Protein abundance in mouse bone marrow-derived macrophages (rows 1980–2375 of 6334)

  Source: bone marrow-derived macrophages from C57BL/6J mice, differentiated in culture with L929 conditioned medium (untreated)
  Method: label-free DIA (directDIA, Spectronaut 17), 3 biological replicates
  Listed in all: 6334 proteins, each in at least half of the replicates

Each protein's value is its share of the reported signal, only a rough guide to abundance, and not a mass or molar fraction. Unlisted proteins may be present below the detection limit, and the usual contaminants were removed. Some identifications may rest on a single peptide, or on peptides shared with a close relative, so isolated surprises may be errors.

| Rank | Symbol | Description | Amount (ppm) |
| --- | --- | --- | --- |
| 1980 | Inppl1 | Phosphatidylinositol 3,4,5-trisphosphate 5-phosphatase 2 | 73 |
| 1981 | Ptpra | Receptor-type tyrosine-protein phosphatase alpha | 73 |
| 1982 | Mug1 | Murinoglobulin-1 | 73 |
| 1983 | Tmx4 | Thioredoxin-related transmembrane protein 4 | 73 |
| 1984 | Ppm1a | Protein phosphatase 1A | 73 |
| 1985 | Pcp4l1 | Purkinje cell protein 4-like protein 1 | 72 |
| 1986 | Lsm12 | Protein LSM12 | 72 |
| 1987 | Eef1e1 | Eukaryotic translation elongation factor 1 epsilon-1 | 72 |
| 1988 | Ergic1 | Endoplasmic reticulum-Golgi intermediate compartment protein 1 | 72 |
| 1989 | Dhrs7b | Dehydrogenase/reductase SDR family member 7B | 72 |
| 1990 | Ass1 | Argininosuccinate synthase | 72 |
| 1991 | Aldh1l1 | Cytosolic 10-formyltetrahydrofolate dehydrogenase | 72 |
| 1992 | Rpa2 | Replication protein A 32 kDa subunit | 72 |
| 1993 | Mesd | LRP chaperone MESD | 72 |
| 1994 | Slc12a7 | Solute carrier family 12 member 7 | 72 |
| 1995 | Gatm | Glycine amidinotransferase, mitochondrial | 72 |
| 1996 | B4galt1 | Beta-1,4-galactosyltransferase 1 | 72 |
| 1997 | Myo18a | Unconventional myosin-XVIIIa | 72 |
| 1998 | Larp1 | La-related protein 1 | 72 |
| 1999 | Ist1 | IST1 homolog | 72 |
| 2000 | Cept1 | Choline/ethanolaminephosphotransferase 1 | 72 |
| 2001 | Cdc5l | Cell division cycle 5-like protein | 72 |
| 2002 | Eif4g3 | Eukaryotic translation initiation factor 4 gamma 3 | 72 |
| 2003 | Ric8a | Chaperone Ric-8A | 71 |
| 2004 | Actr1b | Beta-centractin | 71 |
| 2005 | Acbd3 | Golgi resident protein GCP60 | 71 |
| 2006 | Fkbp8 | Peptidyl-prolyl cis-trans isomerase FKBP8 | 71 |
| 2007 | Sptlc2 | Serine palmitoyltransferase 2 | 71 |
| 2008 | Pgam5 | Serine/threonine-protein phosphatase PGAM5, mitochondrial | 71 |
| 2009 | Rab9a | Ras-related protein Rab-9A | 71 |
| 2010 | Nudt5 | ADP-sugar pyrophosphatase | 71 |
| 2011 | Snrnp40 | U5 small nuclear ribonucleoprotein 40 kDa protein | 71 |
| 2012 | Cdk6 | Cyclin-dependent kinase 6 | 71 |
| 2013 | Pip4k2c | Phosphatidylinositol 5-phosphate 4-kinase type-2 gamma | 71 |
| 2014 | Smc3 | Structural maintenance of chromosomes protein 3 | 71 |
| 2015 | Uqcrb | Cytochrome b-c1 complex subunit 7 | 71 |
| 2016 | Cc2d1b | Coiled-coil and C2 domain-containing protein 1B | 71 |
| 2017 | Ndufv2 | NADH dehydrogenase [ubiquinone] flavoprotein 2, mitochondrial | 71 |
| 2018 | Rabggta | Geranylgeranyl transferase type-2 subunit alpha | 71 |
| 2019 | Vps26c | Vacuolar protein sorting-associated protein 26C | 71 |
| 2020 | Map3k5 | Mitogen-activated protein kinase kinase kinase 5 | 71 |
| 2021 | Htra2 | Serine protease HTRA2, mitochondrial | 71 |
| 2022 | Rabl3 | Rab-like protein 3 | 71 |
| 2023 | Mtco1 | Cytochrome c oxidase subunit 1 | 71 |
| 2024 | Fh | Fumarate hydratase, mitochondrial | 70 |
| 2025 | Ube2z | Ubiquitin-conjugating enzyme E2 Z | 70 |
| 2026 | Tollip | Toll-interacting protein | 70 |
| 2027 | Cyp51a1 | Lanosterol 14-alpha demethylase | 70 |
| 2028 | Ppil1 | Peptidyl-prolyl cis-trans isomerase-like 1 | 70 |
| 2029 | Pttg1ip | Pituitary tumor-transforming gene 1 protein-interacting protein | 70 |
| 2030 | Lypla1 | Acyl-protein thioesterase 1 | 70 |
| 2031 | Washc5 | WASH complex subunit 5 | 70 |
| 2032 | Vps13c | Intermembrane lipid transfer protein VPS13C | 70 |
| 2033 | Kpna2 | Importin subunit alpha-1 | 70 |
| 2034 | Flot1 | Flotillin-1 | 70 |
| 2035 | Stx8 | Syntaxin-8 | 70 |
| 2036 | Ubn1 | Ubinuclein-1 | 70 |
| 2037 | Mtx1 | Metaxin-1 | 70 |
| 2038 | Nup85 | Nuclear pore complex protein Nup85 | 70 |
| 2039 | Timm13 | Mitochondrial import inner membrane translocase subunit Tim13 | 70 |
| 2040 | Nras | GTPase NRas | 70 |
| 2041 | Dctn4 | Dynactin subunit 4 | 69 |
| 2042 | Csnk2a2 | Casein kinase II subunit alpha' | 69 |
| 2043 | Lsm8 | U6 snRNA-associated Sm-like protein LSm8 | 69 |
| 2044 | Lss | Lanosterol synthase | 69 |
| 2045 | Myo1d | Unconventional myosin-Id | 69 |
| 2046 | Washc1 | WASH complex subunit 1 | 69 |
| 2047 | Preb | Guanine nucleotide-exchange factor SEC12 | 69 |
| 2048 | Tmem104 | Transmembrane protein 104 | 69 |
| 2049 | Npepps | Puromycin-sensitive aminopeptidase | 69 |
| 2050 | Nln | Neurolysin, mitochondrial | 69 |
| 2051 | Stam2 | Signal transducing adapter molecule 2 | 69 |
| 2052 | Adam15 | Disintegrin and metalloproteinase domain-containing protein 15 | 69 |
| 2053 | Ppih | Peptidyl-prolyl cis-trans isomerase H | 69 |
| 2054 | Atad3a | ATPase family AAA domain-containing protein 3A | 69 |
| 2055 | Cd48 | CD48 antigen | 68 |
| 2056 | Acsl6 | Long-chain-fatty-acid--CoA ligase 6 | 68 |
| 2057 | Sirt2 | NAD-dependent protein deacetylase sirtuin-2 | 68 |
| 2058 | Luc7l | Putative RNA-binding protein Luc7-like 1 | 68 |
| 2059 | Tbcc | Tubulin-specific chaperone C | 68 |
| 2060 | Vps36 | Vacuolar protein-sorting-associated protein 36 | 68 |
| 2061 | Gtf2b | Transcription initiation factor IIB | 68 |
| 2062 | Ppp1r12c | Protein phosphatase 1 regulatory subunit 12C | 68 |
| 2063 | Ldah | Lipid droplet-associated hydrolase | 68 |
| 2064 | Btk | Tyrosine-protein kinase BTK | 68 |
| 2065 | Adk | Adenosine kinase | 68 |
| 2066 | Ampd2 | AMP deaminase 2 | 68 |
| 2067 | Bola2 | BolA-like protein 2 | 68 |
| 2068 | Ahcyl1 | S-adenosylhomocysteine hydrolase-like protein 1 | 68 |
| 2069 | Coasy | Bifunctional coenzyme A synthase | 68 |
| 2070 | Tial1 | Nucleolysin TIAR | 68 |
| 2071 | Apoo | MICOS complex subunit Mic26 | 68 |
| 2072 | Arfgap2 | ADP-ribosylation factor GTPase-activating protein 2 | 68 |
| 2073 | Chchd2 | Coiled-coil-helix-coiled-coil-helix domain-containing protein 2 | 68 |
| 2074 | Dynlt1 | Dynein light chain Tctex-type 1 | 68 |
| 2075 | Acap2 | Arf-GAP with coiled-coil, ANK repeat and PH domain-containing protein 2 | 68 |
| 2076 | Larp4b | La-related protein 4B | 68 |
| 2077 | Cpne1 | Copine-1 | 68 |
| 2078 | Crlf3 | Cytokine receptor-like factor 3 | 68 |
| 2079 | Npm3 | Nucleoplasmin-3 | 68 |
| 2080 | Snrpb2 | U2 small nuclear ribonucleoprotein B'' | 68 |
| 2081 | Thumpd1 | THUMP domain-containing protein 1 | 68 |
| 2082 | Zdhhc20 | Palmitoyltransferase ZDHHC20 | 67 |
| 2083 | Impa2 | Inositol monophosphatase 2 | 67 |
| 2084 | Hook3 | Protein Hook homolog 3 | 67 |
| 2085 | Yipf3 | Protein YIPF3 | 67 |
| 2086 | Tnpo2 | Transportin-2 | 67 |
| 2087 | Stxbp2 | Syntaxin-binding protein 2 | 67 |
| 2088 | Mbd2 | Methyl-CpG-binding domain protein 2 | 67 |
| 2089 | Drg1 | Developmentally-regulated GTP-binding protein 1 | 67 |
| 2090 | Ctps2 | CTP synthase 2 | 67 |
| 2091 | Slc23a2 | Solute carrier family 23 member 2 | 67 |
| 2092 | Polr2e | DNA-directed RNA polymerases I, II, and III subunit RPABC1 | 67 |
| 2093 | Aup1 | Lipid droplet-regulating VLDL assembly factor AUP1 | 67 |
| 2094 | Carhsp1 | Calcium-regulated heat stable protein 1 | 67 |
| 2095 | Pctp | Phosphatidylcholine transfer protein | 67 |
| 2096 | Vps18 | Vacuolar protein sorting-associated protein 18 homolog | 67 |
| 2097 | Septin8 | Septin-8 | 67 |
| 2098 | Nrp2 | Neuropilin-2 | 67 |
| 2099 | Pold2 | DNA polymerase delta subunit 2 | 67 |
| 2100 | Uba3 | NEDD8-activating enzyme E1 catalytic subunit | 67 |
| 2101 | Ccdc93 | Coiled-coil domain-containing protein 93 | 67 |
| 2102 | Spdl1 | Protein Spindly | 66 |
| 2103 | Cr1l | Complement component receptor 1-like protein | 66 |
| 2104 | Gtf2i | General transcription factor II-I | 66 |
| 2105 | Nup160 | Nuclear pore complex protein Nup160 | 66 |
| 2106 | Daglb | Diacylglycerol lipase-beta | 66 |
| 2107 | Emd | Emerin | 66 |
| 2108 | Prg2 | Bone marrow proteoglycan | 66 |
| 2109 | Ppme1 | Protein phosphatase methylesterase 1 | 66 |
| 2110 | Dglucy | D-glutamate cyclase, mitochondrial | 66 |
| 2111 | Arih1 | E3 ubiquitin-protein ligase ARIH1 | 66 |
| 2112 | Commd2 | COMM domain-containing protein 2 | 66 |
| 2113 | Zdhhc13 | Palmitoyltransferase ZDHHC13 | 66 |
| 2114 | Ift22 | Intraflagellar transport protein 22 homolog | 66 |
| 2115 | Flot2 | Flotillin-2 | 66 |
| 2116 | Prkaca | cAMP-dependent protein kinase catalytic subunit alpha | 66 |
| 2117 | Mapre2 | Microtubule-associated protein RP/EB family member 2 | 66 |
| 2118 | Ethe1 | Persulfide dioxygenase ETHE1, mitochondrial | 66 |
| 2119 | Scamp2 | Secretory carrier-associated membrane protein 2 | 66 |
| 2120 | Gcsh | Glycine cleavage system H protein, mitochondrial | 66 |
| 2121 | Scly | Selenocysteine lyase | 66 |
| 2122 | Cd300ld3 | CMRF35-like molecule 3 | 66 |
| 2123 | Atp2a3 | Sarcoplasmic/endoplasmic reticulum calcium ATPase 3 | 66 |
| 2124 | Nhlrc3 | NHL repeat-containing protein 3 | 66 |
| 2125 | Polr1c | DNA-directed RNA polymerases I and III subunit RPAC1 | 66 |
| 2126 | Racgap1 | Rac GTPase-activating protein 1 | 66 |
| 2127 | Adissp | Adipose-secreted signaling protein | 65 |
| 2128 | Ciao1 | Probable cytosolic iron-sulfur protein assembly protein CIAO1 | 65 |
| 2129 | Parp9 | Protein mono-ADP-ribosyltransferase PARP9 | 65 |
| 2130 | Sms | Spermine synthase | 65 |
| 2131 | Myef2 | Myelin expression factor 2 | 65 |
| 2132 | Snrpg | Small nuclear ribonucleoprotein G | 65 |
| 2133 | Csf2ra | Granulocyte-macrophage colony-stimulating factor receptor subunit alpha | 65 |
| 2134 | Nfkb1 | Nuclear factor NF-kappa-B p105 subunit | 65 |
| 2135 | Dip2b | Disco-interacting protein 2 homolog B | 65 |
| 2136 | Msmo1 | Methylsterol monooxygenase 1 | 65 |
| 2137 | Aif1 | Allograft inflammatory factor 1 | 65 |
| 2138 | Vav3 | Guanine nucleotide exchange factor VAV3 | 65 |
| 2139 | Klc2 | Kinesin light chain 2 | 65 |
| 2140 | Tbc1d5 | TBC1 domain family member 5 | 65 |
| 2141 | Srp54 | Signal recognition particle subunit SRP54 | 65 |
| 2142 | Atxn10 | Ataxin-10 | 65 |
| 2143 | Afg3l2 | Mitochondrial inner membrane m-AAA protease component AFG3L2 | 65 |
| 2144 | Exoc2 | Exocyst complex component 2 | 65 |
| 2145 | Exoc4 | Exocyst complex component 4 | 65 |
| 2146 | Snapin | SNARE-associated protein Snapin | 64 |
| 2147 | Cggbp1 | CGG triplet repeat-binding protein 1 | 64 |
| 2148 | Pigk | GPI-anchor transamidase | 64 |
| 2149 | Lnpk | Endoplasmic reticulum junction formation protein lunapark | 64 |
| 2150 | Ccar1 | Cell division cycle and apoptosis regulator protein 1 | 64 |
| 2151 | Sephs1 | Selenide, water dikinase 1 | 64 |
| 2152 | Dlgap5 | Disks large-associated protein 5 | 64 |
| 2153 | Bin2 | Bridging integrator 2 | 64 |
| 2154 | Slc25a20 | Mitochondrial carnitine/acylcarnitine carrier protein | 64 |
| 2155 | Gtpbp4 | GTP-binding protein 4 | 64 |
| 2156 | FAM120A | Constitutive coactivator of PPAR-gamma-like protein 1 | 64 |
| 2157 | Dhrs4 | Dehydrogenase/reductase SDR family member 4 | 64 |
| 2158 | Nop2 | 28S rRNA (cytosine-C(5))-methyltransferase | 64 |
| 2159 | Tradd | Tumor necrosis factor receptor type 1-associated DEATH domain protein | 64 |
| 2160 | Cmas | N-acylneuraminate cytidylyltransferase | 64 |
| 2161 | Tomm70 | Mitochondrial import receptor subunit TOM70 | 64 |
| 2162 | Naxd | ATP-dependent (S)-NAD(P)H-hydrate dehydratase | 64 |
| 2163 | Stub1 | E3 ubiquitin-protein ligase CHIP | 64 |
| 2164 | Cep55 | Centrosomal protein of 55 kDa | 64 |
| 2165 | Ggh | Gamma-glutamyl hydrolase | 64 |
| 2166 | Ddx6 | Probable ATP-dependent RNA helicase DDX6 | 64 |
| 2167 | Git2 | ARF GTPase-activating protein GIT2 | 64 |
| 2168 | Acadsb | Short/branched chain specific acyl-CoA dehydrogenase, mitochondrial | 64 |
| 2169 | Lactb | Serine beta-lactamase-like protein LACTB, mitochondrial | 64 |
| 2170 | Nptn | Neuroplastin | 64 |
| 2171 | Papss1 | Bifunctional 3'-phosphoadenosine 5'-phosphosulfate synthase 1 | 64 |
| 2172 | Eif2ak2 | Interferon-induced, double-stranded RNA-activated protein kinase | 64 |
| 2173 | Cbx1 | Chromobox protein homolog 1 | 63 |
| 2174 | Parp14 | Protein mono-ADP-ribosyltransferase PARP14 | 63 |
| 2175 | Bop1 | Ribosome biogenesis protein BOP1 | 63 |
| 2176 | Pds5b | Sister chromatid cohesion protein PDS5 homolog B | 63 |
| 2177 | Csnk2a1 | Casein kinase II subunit alpha | 63 |
| 2178 | Rubcn | Run domain Beclin-1-interacting and cysteine-rich domain-containing protein | 63 |
| 2179 | Ndufs8 | NADH dehydrogenase [ubiquinone] iron-sulfur protein 8, mitochondrial | 63 |
| 2180 | Tbc1d17 | TBC1 domain family member 17 | 63 |
| 2181 | Pip4k2a | Phosphatidylinositol 5-phosphate 4-kinase type-2 alpha | 63 |
| 2182 | Enoph1 | Enolase-phosphatase E1 | 63 |
| 2183 | Mthfd2 | Bifunctional methylenetetrahydrofolate dehydrogenase/cyclohydrolase, mitochondrial | 63 |
| 2184 | Pcca | Propionyl-CoA carboxylase alpha chain, mitochondrial | 63 |
| 2185 | Pltp | Phospholipid transfer protein | 63 |
| 2186 | Tcerg1 | Transcription elongation regulator 1 | 63 |
| 2187 | Nrp1 | Neuropilin-1 | 63 |
| 2188 | Iah1 | Isoamyl acetate-hydrolyzing esterase 1 homolog | 63 |
| 2189 | Gnas | Guanine nucleotide-binding protein G(s) subunit alpha isoforms short | 63 |
| 2190 | Exosc9 | Exosome complex component RRP45 | 63 |
| 2191 | Dok1 | Docking protein 1 | 63 |
| 2192 | Akr7a2 | Aflatoxin B1 aldehyde reductase member 2 | 63 |
| 2193 | Zcchc8 | Zinc finger CCHC domain-containing protein 8 | 63 |
| 2194 | Ly86 | Lymphocyte antigen 86 | 63 |
| 2195 | Asns | Asparagine synthetase [glutamine-hydrolyzing] | 63 |
| 2196 | Evi2b | Protein EVI2B | 63 |
| 2197 | Cfdp1 | Craniofacial development protein 1 | 63 |
| 2198 | Eif2b4 | Translation initiation factor eIF2B subunit delta | 63 |
| 2199 | Psmg1 | Proteasome assembly chaperone 1 | 62 |
| 2200 | Rad21 | Double-strand-break repair protein rad21 homolog | 62 |
| 2201 | Rock2 | Rho-associated protein kinase 2 | 62 |
| 2202 | Brd4 | Bromodomain-containing protein 4 | 62 |
| 2203 | Ipo4 | Importin-4 | 62 |
| 2204 | Acyp1 | Acylphosphatase-1 | 62 |
| 2205 | Flnb | Filamin-B | 62 |
| 2206 | Atp13a1 | Endoplasmic reticulum transmembrane helix translocase | 62 |
| 2207 | Vkorc1 | Vitamin K epoxide reductase complex subunit 1 | 62 |
| 2208 | Itgal | Integrin alpha-L | 62 |
| 2209 | Tmem205 | Transmembrane protein 205 | 62 |
| 2210 | Paox | Peroxisomal N(1)-acetyl-spermine/spermidine oxidase | 62 |
| 2211 | Cd2ap | CD2-associated protein | 62 |
| 2212 | Prkaa1 | 5'-AMP-activated protein kinase catalytic subunit alpha-1 | 62 |
| 2213 | Ly9 | T-lymphocyte surface antigen Ly-9 | 62 |
| 2214 | Agap3 | Arf-GAP with GTPase, ANK repeat and PH domain-containing protein 3 | 62 |
| 2215 | Nbeal2 | Neurobeachin-like protein 2 | 62 |
| 2216 | Washc4 | WASH complex subunit 4 | 62 |
| 2217 | Adam8 | Disintegrin and metalloproteinase domain-containing protein 8 | 62 |
| 2218 | Nup98 | Nuclear pore complex protein Nup98-Nup96 | 62 |
| 2219 | Ifi35 | Interferon-induced 35 kDa protein homolog | 62 |
| 2220 | Cpne2 | Copine-2 | 62 |
| 2221 | Ndufa2 | NADH dehydrogenase [ubiquinone] 1 alpha subcomplex subunit 2 | 62 |
| 2222 | Abcc1 | Multidrug resistance-associated protein 1 | 62 |
| 2223 | Uqcr10 | Cytochrome b-c1 complex subunit 9 | 62 |
| 2224 | Polr2c | DNA-directed RNA polymerase II subunit RPB3 | 62 |
| 2225 | Ensa | Alpha-endosulfine | 61 |
| 2226 | Kgd4 | Alpha-ketoglutarate dehydrogenase component 4 | 61 |
| 2227 | Aldh18a1 | Delta-1-pyrroline-5-carboxylate synthase | 61 |
| 2228 | Hs1bp3 | HCLS1-binding protein 3 | 61 |
| 2229 | Vps50 | Syndetin | 61 |
| 2230 | Zpr1 | Zinc finger protein ZPR1 | 61 |
| 2231 | Ppp1r2 | Protein phosphatase inhibitor 2 | 61 |
| 2232 | Rfc3 | Replication factor C subunit 3 | 61 |
| 2233 | Ctdp1 | RNA polymerase II subunit A C-terminal domain phosphatase | 61 |
| 2234 | Tgfbi | Transforming growth factor-beta-induced protein ig-h3 | 61 |
| 2235 | Rnaseh2a | Ribonuclease H2 subunit A | 61 |
| 2236 | Trappc1 | Trafficking protein particle complex subunit 1 | 61 |
| 2237 | Ube3a | Ubiquitin-protein ligase E3A | 61 |
| 2238 | Adam10 | Disintegrin and metalloproteinase domain-containing protein 10 | 61 |
| 2239 | Ghitm | Growth hormone-inducible transmembrane protein | 61 |
| 2240 | Morc3 | MORC family CW-type zinc finger protein 3 | 61 |
| 2241 | Mtmr6 | Phosphatidylinositol-3,5-bisphosphate 3-phosphatase MTMR6 | 61 |
| 2242 | Pcbd2 | Pterin-4-alpha-carbinolamine dehydratase 2 | 61 |
| 2243 | Fuca1 | Tissue alpha-L-fucosidase | 61 |
| 2244 | Ccdc124 | Coiled-coil domain-containing protein 124 | 61 |
| 2245 | Rabif | Guanine nucleotide exchange factor MSS4 | 60 |
| 2246 | Osgep | tRNA N6-adenosine threonylcarbamoyltransferase | 60 |
| 2247 | Pi4ka | Phosphatidylinositol 4-kinase alpha | 60 |
| 2248 | Trip12 | E3 ubiquitin-protein ligase TRIP12 | 60 |
| 2249 | Sipa1 | Signal-induced proliferation-associated protein 1 | 60 |
| 2250 | Slc6a6 | Sodium- and chloride-dependent taurine transporter | 60 |
| 2251 | Sppl2a | Signal peptide peptidase-like 2A | 60 |
| 2252 | Lztfl1 | Leucine zipper transcription factor-like protein 1 | 60 |
| 2253 | Pitrm1 | Presequence protease, mitochondrial | 60 |
| 2254 | Srp14 | Signal recognition particle 14 kDa protein | 60 |
| 2255 | Snf8 | Vacuolar-sorting protein SNF8 | 60 |
| 2256 | Pfn3 | Profilin-3 | 60 |
| 2257 | Slc4a2 | Anion exchange protein 2 | 60 |
| 2258 | Arl2 | ADP-ribosylation factor-like protein 2 | 60 |
| 2259 | Drap1 | Dr1-associated corepressor | 60 |
| 2260 | Tbl2 | Transducin beta-like protein 2 | 60 |
| 2261 | Mcl1 | Induced myeloid leukemia cell differentiation protein Mcl-1 homolog | 60 |
| 2262 | Ncln | BOS complex subunit NCLN | 60 |
| 2263 | Elp1 | Elongator complex protein 1 | 60 |
| 2264 | C4b | Complement C4-B | 60 |
| 2265 | Abcb1a | ATP-dependent translocase ABCB1 | 60 |
| 2266 | Sptan1 | Spectrin alpha chain, non-erythrocytic 1 | 60 |
| 2267 | Snw1 | SNW domain-containing protein 1 | 60 |
| 2268 | Sh3bp1 | SH3 domain-binding protein 1 | 59 |
| 2269 | Seh1l | Nucleoporin SEH1 | 59 |
| 2270 | Glyr1 | Cytokine-like nuclear factor N-PAC | 59 |
| 2271 | Gid8 | Glucose-induced degradation protein 8 homolog | 59 |
| 2272 | Lsm4 | U6 snRNA-associated Sm-like protein LSm4 | 59 |
| 2273 | Cblb | E3 ubiquitin-protein ligase CBL-B | 59 |
| 2274 | Nme3 | Nucleoside diphosphate kinase 3 | 59 |
| 2275 | Fxr2 | RNA-binding protein FXR2 | 59 |
| 2276 | Golph3l | Golgi phosphoprotein 3-like | 59 |
| 2277 | Blnk | B-cell linker protein | 59 |
| 2278 | Vps16 | Vacuolar protein sorting-associated protein 16 homolog | 59 |
| 2279 | Fkbp5 | Peptidyl-prolyl cis-trans isomerase FKBP5 | 59 |
| 2280 | Selenbp1 | Methanethiol oxidase | 59 |
| 2281 | Helb | DNA helicase B | 59 |
| 2282 | Mrpl19 | Large ribosomal subunit protein bL19m | 59 |
| 2283 | Trappc11 | Trafficking protein particle complex subunit 11 | 59 |
| 2284 | Tacc3 | Transforming acidic coiled-coil-containing protein 3 | 59 |
| 2285 | Sh3bgrl2 | SH3 domain-binding glutamic acid-rich-like protein 2 | 59 |
| 2286 | Igf2 | Insulin-like growth factor 2 | 59 |
| 2287 | Cpsf3 | Cleavage and polyadenylation specificity factor subunit 3 | 59 |
| 2288 | Add3 | Gamma-adducin | 59 |
| 2289 | Ociad1 | OCIA domain-containing protein 1 | 59 |
| 2290 | Gatad2b | Transcriptional repressor p66-beta | 59 |
| 2291 | Trmt2a | tRNA (uracil-5-)-methyltransferase homolog A | 59 |
| 2292 | Bud31 | Protein BUD31 homolog | 59 |
| 2293 | Asap1 | Arf-GAP with SH3 domain, ANK repeat and PH domain-containing protein 1 | 59 |
| 2294 | Arl11 | ADP-ribosylation factor-like protein 11 | 59 |
| 2295 | Tubg1 | Tubulin gamma-1 chain | 59 |
| 2296 | Ostc | Oligosaccharyltransferase complex subunit OSTC | 59 |
| 2297 | Ndufb10 | NADH dehydrogenase [ubiquinone] 1 beta subcomplex subunit 10 | 58 |
| 2298 | Dnaja3 | DnaJ homolog subfamily A member 3, mitochondrial | 58 |
| 2299 | Mrps16 | Small ribosomal subunit protein bS16m | 58 |
| 2300 | Os9 | Protein OS-9 | 58 |
| 2301 | Pex14 | Peroxisomal membrane protein PEX14 | 58 |
| 2302 | Mfge8 | Lactadherin | 58 |
| 2303 | Ptpn7 | Tyrosine-protein phosphatase non-receptor type 7 | 58 |
| 2304 | Gripap1 | GRIP1-associated protein 1 | 58 |
| 2305 | Ptpn23 | Tyrosine-protein phosphatase non-receptor type 23 | 58 |
| 2306 | Srsf9 | Serine/arginine-rich splicing factor 9 | 58 |
| 2307 | Retreg3 | Reticulophagy regulator 3 | 58 |
| 2308 | Echdc1 | Ethylmalonyl-CoA decarboxylase | 58 |
| 2309 | Reep4 | Receptor expression-enhancing protein 4 | 58 |
| 2310 | Bola1 | BolA-like protein 1 | 58 |
| 2311 | Glb1l | Beta-galactosidase-1-like protein | 58 |
| 2312 | Aak1 | AP2-associated protein kinase 1 | 58 |
| 2313 | Lonp1 | Lon protease homolog, mitochondrial | 58 |
| 2314 | Naa10 | N-alpha-acetyltransferase 10 | 58 |
| 2315 | Huwe1 | E3 ubiquitin-protein ligase HUWE1 | 58 |
| 2316 | Bcas2 | Pre-mRNA-splicing factor SPF27 | 58 |
| 2317 | Rpia | Ribose-5-phosphate isomerase | 57 |
| 2318 | Tbl1xr1 | F-box-like/WD repeat-containing protein TBL1XR1 | 57 |
| 2319 | Sts | Steryl-sulfatase | 57 |
| 2320 | Sar1a | Small COPII coat GTPase SAR1A | 57 |
| 2321 | Ssu72 | RNA polymerase II subunit A C-terminal domain phosphatase SSU72 | 57 |
| 2322 | Usp8 | Ubiquitin carboxyl-terminal hydrolase 8 | 57 |
| 2323 | Ubfd1 | Ubiquitin domain-containing protein UBFD1 | 57 |
| 2324 | Ufl1 | E3 UFM1-protein ligase 1 | 57 |
| 2325 | Fmr1 | Fragile X messenger ribonucleoprotein 1 | 57 |
| 2326 | Slc2a6 | Solute carrier family 2, facilitated glucose transporter member 6 | 57 |
| 2327 | Gmpr | GMP reductase 1 | 57 |
| 2328 | Gda | Guanine deaminase | 57 |
| 2329 | Mcu | Calcium uniporter protein, mitochondrial | 57 |
| 2330 | Acot1 | Acyl-coenzyme A thioesterase 1 | 57 |
| 2331 | Pds5a | Sister chromatid cohesion protein PDS5 homolog A | 57 |
| 2332 | Ipo9 | Importin-9 | 57 |
| 2333 | Pacs1 | Phosphofurin acidic cluster sorting protein 1 | 57 |
| 2334 | Nes | Nestin | 57 |
| 2335 | Bicd2 | Protein bicaudal D homolog 2 | 57 |
| 2336 | Nrm | Nurim | 57 |
| 2337 | Ciao2a | Cytosolic iron-sulfur assembly component 2A | 57 |
| 2338 | Luc7l3 | Luc7-like protein 3 | 57 |
| 2339 | Tbcd | Tubulin-specific chaperone D | 57 |
| 2340 | Tmem214 | Transmembrane protein 214 | 57 |
| 2341 | Ldlrap1 | Low density lipoprotein receptor adapter protein 1 | 57 |
| 2342 | Thop1 | Thimet oligopeptidase | 57 |
| 2343 | Hdhd2 | Haloacid dehalogenase-like hydrolase domain-containing protein 2 | 57 |
| 2344 | Opa1 | Dynamin-like GTPase OPA1, mitochondrial | 57 |
| 2345 | Suclg2 | Succinate--CoA ligase [GDP-forming] subunit beta, mitochondrial | 57 |
| 2346 | Tiprl | TIP41-like protein | 57 |
| 2347 | Nup214 | Nuclear pore complex protein Nup214 | 57 |
| 2348 | Bphl | Serine hydrolase BPHL | 57 |
| 2349 | Ube2v2 | Ubiquitin-conjugating enzyme E2 variant 2 | 57 |
| 2350 | Mtx2 | Metaxin-2 | 57 |
| 2351 | Eci1 | Enoyl-CoA delta isomerase 1, mitochondrial | 56 |
| 2352 | Osbpl9 | Oxysterol-binding protein-related protein 9 | 56 |
| 2353 | Usp24 | Ubiquitin carboxyl-terminal hydrolase 24 | 56 |
| 2354 | Gsk3a | Glycogen synthase kinase-3 alpha | 56 |
| 2355 | Mmut | Methylmalonyl-CoA mutase, mitochondrial | 56 |
| 2356 | Cpq | Carboxypeptidase Q | 56 |
| 2357 | Ndufa6 | NADH dehydrogenase [ubiquinone] 1 alpha subcomplex subunit 6 | 56 |
| 2358 | Napsa | Napsin-A | 56 |
| 2359 | Pmpcb | Mitochondrial-processing peptidase subunit beta | 56 |
| 2360 | Prpf31 | U4/U6 small nuclear ribonucleoprotein Prp31 | 56 |
| 2361 | Gstp1 | Glutathione S-transferase P 1 | 56 |
| 2362 | Kdelr1 | ER lumen protein-retaining receptor 1 | 56 |
| 2363 | Irf2bp2 | Interferon regulatory factor 2-binding protein 2 | 56 |
| 2364 | Usp9x | Ubiquitin carboxyl-terminal hydrolase 9X | 56 |
| 2365 | Mboat7 | Membrane-bound acylglycerophosphatidylinositol O-acyltransferase MBOAT7 | 56 |
| 2366 | Afdn | Afadin | 56 |
| 2367 | Slc12a4 | Solute carrier family 12 member 4 | 56 |
| 2368 | Txnrd2 | Thioredoxin reductase 2, mitochondrial | 56 |
| 2369 | Gigyf2 | GRB10-interacting GYF protein 2 | 56 |
| 2370 | Ndufa12 | NADH dehydrogenase [ubiquinone] 1 alpha subcomplex subunit 12 | 56 |
| 2371 | Diaph2 | Protein diaphanous homolog 2 | 56 |
| 2372 | Usp25 | Ubiquitin carboxyl-terminal hydrolase 25 | 56 |
| 2373 | Urod | Uroporphyrinogen decarboxylase | 56 |
| 2374 | Itch | E3 ubiquitin-protein ligase Itchy | 56 |
| 2375 | Wdfy4 | WD repeat- and FYVE domain-containing protein 4 | 56 |